**Protein OPG176 (OPG176) in Vaccinia virus**

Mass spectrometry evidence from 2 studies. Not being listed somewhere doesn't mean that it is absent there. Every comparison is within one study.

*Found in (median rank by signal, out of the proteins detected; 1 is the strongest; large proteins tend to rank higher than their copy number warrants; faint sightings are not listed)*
- HFFF-TERT fibroblasts (Homo sapiens with Vaccinia virus); rank 770 of 7200 (1 study)

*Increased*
- vaccinia virus 4 h vs 18 h mock, in human HFFF-TERT fibroblasts: 4.1-fold (n=3)
- vaccinia virus 6 h vs 18 h mock, in human HFFF-TERT fibroblasts: 7.2-fold (n=3)
- vaccinia virus 8 h vs 18 h mock, in human HFFF-TERT fibroblasts: 9.3-fold (n=3)
- vaccinia virus 12 h vs 18 h mock, in human HFFF-TERT fibroblasts: 12-fold (n=3); this study has 2 more such comparisons
- vvDD-IL15 vaccinia virus infection vs mock, in human PANC-1 pancreatic carcinoma cells: 5.3-fold (n=4)
- vvDD-IL2 vaccinia virus infection vs mock, in human PANC-1 pancreatic carcinoma cells: 3.8-fold (n=4)

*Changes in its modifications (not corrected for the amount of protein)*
- S214 phosphorylation (P26672): vvDD-IL2 vaccinia virus infection vs mock, in human PANC-1 pancreatic carcinoma cells: 2.1-fold higher (n=4)
- S227 and/or S228 phosphorylation (P26672): vvDD-IL2 vaccinia virus infection vs mock, in human PANC-1 pancreatic carcinoma cells: 2-fold higher (n=4)
- S81 phosphorylation (P26672): vvDD-IL2 vaccinia virus infection vs mock, in human PANC-1 pancreatic carcinoma cells: 2.1-fold higher (n=4)